Title: Arabidopsis thaliana nucleoplasmic proteins captured by immobilized AtGRP7 RNA versus empty beads

AtGRP7 encodes a glycine-rich RNA-binding protein whose transcript is regulated by the circadian clock and is one of the most abundant mRNAs in Arabidopsis. To find proteins that can bind this mRNA, biotinylated in vitro transcripts of AtGRP7 untranslated regions were coupled to beads and incubated with a nucleoplasmic protein extract from Arabidopsis thaliana. Bound proteins were compared with those retained by empty beads processed in parallel.

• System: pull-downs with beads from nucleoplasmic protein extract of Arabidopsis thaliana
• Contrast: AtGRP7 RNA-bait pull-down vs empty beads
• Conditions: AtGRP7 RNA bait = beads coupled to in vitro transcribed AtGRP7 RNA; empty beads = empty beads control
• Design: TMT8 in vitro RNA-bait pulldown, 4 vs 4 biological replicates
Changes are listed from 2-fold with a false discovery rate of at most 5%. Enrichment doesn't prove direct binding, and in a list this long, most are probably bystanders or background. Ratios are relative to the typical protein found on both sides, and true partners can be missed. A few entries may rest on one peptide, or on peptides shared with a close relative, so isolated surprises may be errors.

Of 3950 proteins compared, 155 were enriched.

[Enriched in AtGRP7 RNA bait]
gene_name	protein_name	factor
F12A12.150	DCL protein (DUF3223)	24×
UBP1C	Oligouridylate-binding protein 1C	14×
At1g01080	RNA-binding (RRM/RBD/RNP motifs) family protein	14×
RSH4	Protein root hair specific 4	13×
CAN2	Staphylococcal-like nuclease CAN2	9.4×
NFD2	Protein NUCLEAR FUSION DEFECTIVE 2	8.3×
At3g01410	Polynucleotidyl transferase, ribonuclease H-like superfamily protein	7.7×
At1g20220	Alba DNA/RNA-binding protein	7.5×
At2g35410	Putative chloroplast RNA binding protein	7.3×
CP33	RNA-binding protein CP33, chloroplastic	7.2×
CP29B	RNA-binding protein CP29B, chloroplastic	7.1×
AGO1	Protein argonaute 1	7.1×
At3g13160	Small ribosomal subunit protein mS79 (rPPR3b)	7.1×
At3g07030	Alba DNA/RNA-binding protein	6.8×
UBA2A	UBP1-associated protein 2A	6.7×
CP29	Chloroplast RNA-binding protein 29	6.7×
RBP47A	Polyadenylate-binding protein RBP47A	6.7×
RPA1D	Replication protein A 70 kDa DNA-binding subunit D	6.6×
At1g02150	Pentatricopeptide repeat-containing protein At1g02150	6.3×
At1g24090	RNase H domain-containing protein	6.1×
PDE338	Protein PIGMENT DEFECTIVE 338, chloroplastic	6×
At5g51080	AT5G51080 protein	5.8×
RSZ22A	Serine/arginine-rich splicing factor RSZ22A	5.8×
At3g07810	RNA recognition motif-containing protein	5.7×
RPA1A	Replication factor A 1A	5.7×
ZDP	Polynucleotide 3'-phosphatase ZDP	5.7×
At3g25150	Nuclear transport factor 2 and RNA recognition motif domain-containing protein	5.6×
UBP1B	Oligouridylate-binding protein 1B	5.6×
At5g57370	U4/U6.U5 small nuclear ribonucleoprotein	5.6×
BTR1	Protein BTR1	5.5×
RPA1B	Replication protein A 70 kDa DNA-binding subunit B	5.4×
RNU1	U1 small nuclear ribonucleoprotein 70 kDa	5.4×
SCL33	Serine/arginine-rich SC35-like splicing factor SCL33	5.4×
OSB3	Protein OSB3	5.4×
LA1	La protein 1	5.4×
At1g76010	Alba DNA/RNA-binding protein	5.4×
At1g48650	DEA(D/H)-box RNA helicase family protein	5.2×
RS41	Serine/arginine-rich splicing factor RS41	5.2×
RBP47B	Polyadenylate-binding protein RBP47B	5.2×
CP31A	31 kDa ribonucleoprotein, chloroplastic	5.1×
RBG7	Glycine-rich RNA-binding protein 7	5.1×
CP31B	RNA-binding protein CP31B, chloroplastic	5.1×
At5g53180	Polypyrimidine tract-binding protein homolog 2	5×
F3C22_60	At3g52660	5×
PAB2	Polyadenylate-binding protein 2	4.9×
BRN1	RNA-binding protein BRN1	4.9×
At2g01130	DExH-box ATP-dependent RNA helicase DExH5, mitochondrial	4.9×
HVT1	DExH-box ATP-dependent RNA helicase DExH6	4.9×
U1A	U1 small nuclear ribonucleoprotein A	4.9×
ATU2AF65A	Splicing factor U2af large subunit A	4.8×
SCL30	Serine/arginine-rich SC35-like splicing factor SCL30	4.7×
EMB2001	GTP-binding protein At2g22870	4.7×
SC35	Serine/arginine-rich splicing factor SC35	4.5×
WHY1	Single-stranded DNA-binding protein WHY1, chloroplastic	4.5×
RNJ	Ribonuclease J	4.5×
FLK	Flowering locus K homology domain	4.4×
POLIA	DNA polymerase I A, chloroplastic/mitochondrial	4.3×
OSB4	Protein OSB4, chloroplastic	4.3×
At5g41270	At5g41270	4.3×
KELP	RNA polymerase II transcriptional coactivator KELP	4.1×
ML1	Protein MEI2-like 1	4.1×
At2g33845	Expressed protein	4.1×
At5g15270	RNA-binding KH domain-containing protein	4.1×
At5g64270	Nuclear protein-like	4×
At4g36680	Small ribosomal subunit protein mL103 (rPPR7)	3.9×
At2g34160	Uncharacterized protein At2g34160	3.9×
PEP	RNA-binding KH domain-containing protein PEPPER	3.9×
GALS3	Galactan beta-1,4-galactosyltransferase GALS3	3.8×
RBP47C	Polyadenylate-binding protein RBP47C	3.8×
At1g79080	Pentatricopeptide repeat-containing protein At1g79080, chloroplastic	3.8×
AGO2	Protein argonaute 2	3.7×
At3g21215	AT3G21215 protein	3.7×
URT1	UTP:RNA uridylyltransferase 1	3.7×
At1g27090	Glycine-rich protein	3.7×
WHY3	Single-stranded DNA-binding protein WHY3, chloroplastic	3.6×
At4g23895	Nucleoside diphosphate kinase	3.6×
RS2Z33	Serine/arginine-rich splicing factor RS2Z33	3.6×
T26I12.100	Spliceosomal associated protein 130A	3.6×
KIWI	RNA polymerase II transcriptional coactivator KIWI	3.6×
UBA2B	UBP1-associated protein 2B	3.6×
UNE6	LUC7 related protein	3.6×
DRB1	Double-stranded RNA-binding protein 1	3.6×
At3g04820	Pseudouridine synthase	3.5×
At4g02820	Pentatricopeptide repeat-containing protein At4g02820, mitochondrial	3.5×
At2g35920	DExH-box ATP-dependent RNA helicase DExH1	3.5×
At5g59980	Ribonuclease P subunit Rpp30	3.5×
At5g14600	tRNA (adenine(58)-N(1))-methyltransferase	3.4×
RPA2A	Replication protein A 32 kDa subunit A	3.4×
RPA3B	Replication protein A 14 kDa subunit B	3.4×
At1g16800	P-loop containing nucleoside triphosphate hydrolases superfamily protein	3.4×
RS40	Serine/arginine-rich splicing factor RS40	3.4×
MTERF8	Transcription termination factor MTERF8, chloroplastic	3.3×
At5g41140	Myosin heavy chain-related protein	3.3×
ORRM6	Organelle RRM domain-containing protein 6, chloroplastic	3.3×
At5g05130	Putative SWI/SNF-related matrix-associated actin-dependent regulator of chromatin subfamily A member 3-like 1	3.3×
F20D22.6	F20D22.6 protein	3.3×
At2g18740	Putative small nuclear ribonucleoprotein	3.3×
NUCL2	Nucleolin 2	3.3×
RAD52-1	DNA repair RAD52-like protein 1, mitochondrial	3.2×
CSTF77	Cleavage stimulation factor subunit 77	3.2×
At3g12130	Zinc finger CCCH domain-containing protein 36	3.2×
CID12	RNA-binding protein 37	3.1×
T2K10.5	AT1G60000 protein	3×
CRP1	Pentatricopeptide repeat-containing protein At5g42310, chloroplastic	3×
At1g75560	CCHC-type zinc knuckle protein	3×
SDN3	Small RNA degrading nuclease 3	3×
UBA1A	UBP1 interacting protein 1a	3×
HESO1	Protein HESO1	3×
At3g02320	tRNA (guanine(26)-N(2))-dimethyltransferase 2	3×
At3g12800	Peroxisomal 2,4-dienoyl-CoA reductase [(3E)-enoyl-CoA-producing]	3×
LSM6B	Sm-like protein LSM36B	3×
At4g21660	Proline-rich spliceosome-associated (PSP) family protein	3×
LSM3B	Sm-like protein LSM3B	2.9×
CWINV1	Beta-fructofuranosidase, insoluble isoenzyme CWINV1	2.9×
NAPRT2	Nicotinate phosphoribosyltransferase 2	2.9×
At3g62310	Probable pre-mRNA-splicing factor ATP-dependent RNA helicase DEAH2	2.9×
PAT1H2	Protein PAT1 homolog 2	2.9×
At4g09040	RNA recognition motif-containing protein	2.9×
RNL	tRNA ligase 1	2.9×
BPG2	GTP-binding protein BRASSINAZOLE INSENSITIVE PALE GREEN 2, chloroplastic	2.8×
ISE2	DExH-box ATP-dependent RNA helicase DExH15 chloroplastic	2.8×
LUC7B	AT5g17440/K3M16_10	2.8×
LSM2	Sm-like protein LSM2	2.7×
At2g03270	Putative DNA-binding protein	2.7×
BHLH140	Transcription factor bHLH140	2.7×
ISPE	4-diphosphocytidyl-2-C-methyl-D-erythritol kinase, chloroplastic	2.7×
PHR1	Deoxyribodipyrimidine photo-lyase	2.7×
PAB8	Polyadenylate-binding protein 8	2.7×
LARP6A	La-related protein 6A	2.7×
MTERF1	Transcription termination factor MTEF1, chloroplastic	2.6×
XRN4	5'-3' exoribonuclease 4	2.6×
RH40	DEAD-box ATP-dependent RNA helicase 40	2.6×
At1g13730	At1g13730	2.6×
POLGAMMA1	Polymerase gamma 1	2.6×
At2g16940	Splicing factor, CC1-like protein	2.5×
NSRA	Nuclear speckle RNA-binding protein A	2.5×
At4g35785	RNA-binding (RRM/RBD/RNP motifs) family protein	2.5×
MAA3	Probable helicase MAGATAMA 3	2.5×
PCMP-H26	Pentatricopeptide repeat-containing protein At2g02980, chloroplastic	2.5×
ATO	Splicing factor SF3a60 homolog	2.5×
RSZ21	Serine/arginine-rich splicing factor RSZ21	2.5×
AGO10	Protein argonaute 10	2.4×
At5g47430	E3 ubiquitin ligase PQT3-like	2.4×
AGO4	Protein argonaute 4	2.4×
At5g46190	RNA-binding KH domain-containing protein	2.4×
gene1500	Arginine-aspartate-rich RNA binding protein-like	2.3×
CLPS3	Protein CLP1 homolog	2.3×
RPS10	Small ribosomal subunit protein uS10m	2.2×
PDE318	GTP-binding protein, putative	2.2×
At5g40490	RNA-binding (RRM/RBD/RNP motifs) family protein	2.2×
At3g16230	Putative eukaryotic LigT protein	2.2×
At4g39680	SAP domain-containing protein	2.2×
XPD	General transcription and DNA repair factor IIH helicase subunit XPD	2.2×
F24K9.17	Putative small nuclear ribonucleoprotein polypeptide G	2.1×
At2g45730	Eukaryotic initiation factor 3 gamma subunit family protein	2×

Most of the enriched proteins are RNA-binding. They include the oligouridylate-binding proteins UBP1B and UBP1C with their partners UBA2A and UBA2B, two ALBA-domain proteins, chloroplast RNA-binding proteins such as CP29 and CP33, ARGONAUTE 1 and an SR splicing factor. Binding here was measured in vitro in a cell extract, so it does not by itself show that these proteins bind AtGRP7 mRNA in living cells. The chloroplast proteins indicate that the nucleoplasmic extract is not a pure nuclear fraction.